## MRPL7 (Large ribosomal subunit protein uL5m) in Saccharomyces cerevisiae

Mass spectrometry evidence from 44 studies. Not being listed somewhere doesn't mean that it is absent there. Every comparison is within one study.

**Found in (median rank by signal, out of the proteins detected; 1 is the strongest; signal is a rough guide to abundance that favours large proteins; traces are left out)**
* cultured cells | rank 1700 of 3700 (33 studies, middle half 1400 to 2000)
* meiotic cells | rank 1500 of 2600 (1 study)

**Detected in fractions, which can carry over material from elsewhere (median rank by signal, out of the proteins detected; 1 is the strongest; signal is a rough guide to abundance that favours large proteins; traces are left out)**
* cultured cells, mitochondria | rank 360 of 2600 (3 studies, 300 to 570)
* cultured cells, 3,000 g pellet | rank 600 of 3900 (1 study)
* cultured cells, 1,000 g pellet | rank 600 of 3900 (1 study)
* cultured cells, nucleus | rank 610 of 3300 (1 study)

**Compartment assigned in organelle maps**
* mitochondrion | yeast cells

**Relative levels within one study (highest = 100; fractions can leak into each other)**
* fractions of cultured cells: 3,000 g pellet 100, 1,000 g pellet 79, 6,000 g pellet 34

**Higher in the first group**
* ethanol vs glucose as carbon source, wild type — Saccharomyces cerevisiae cells — 3.7x (n=4)

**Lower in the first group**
* nitrogen limitation (C/N 50) vs carbon limitation — Saccharomyces cerevisiae chemostat cultures at dilution rate 0.2 per hour — 1.6x (n=2)
* nitrogen limitation (C/N 115) vs carbon limitation — Saccharomyces cerevisiae chemostat cultures at dilution rate 0.2 per hour — 1.8x (n=2)

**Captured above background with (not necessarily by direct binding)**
* HA-PUB1 WT pull-down vs background control pull-down — anti-HA pull-downs from Saccharomyces cerevisiae cell lysates — 20x (n=5)
* Prp43-TAP pull-down vs untagged control pull-down — TAP pull-downs from Saccharomyces cerevisiae BY4741 cells grown in YPD — quantified only in Prp43-TAP (n=4)
* FLAG-tagged Jlp2 pull-down vs HA-tagged Jlp2 control — anti-FLAG pull-downs from Saccharomyces cerevisiae cells — 11x (n=4)
* Mic60-PA pull-down vs untagged wild-type control — Protein A affinity purifications from Saccharomyces cerevisiae mitochondria — 4.7x (n=4)